**Guanylate cyclase soluble subunit alpha-2 (GUCY1A2) in Sus scrofa [I3L9I5]**

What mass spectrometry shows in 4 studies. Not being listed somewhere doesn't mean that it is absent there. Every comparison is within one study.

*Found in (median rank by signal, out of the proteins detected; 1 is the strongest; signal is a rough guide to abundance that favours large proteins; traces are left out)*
- caudate nucleus | no. 1400 of 5100 (1 study)
- lung | no. 2300 of 6100 (1 study)
- cerebral cortex | no. 2100 of 4600 (1 study)
- lung | no. 2500 of 4600 (1 study)
- pituitary gland | no. 3600 of 6400 (1 study)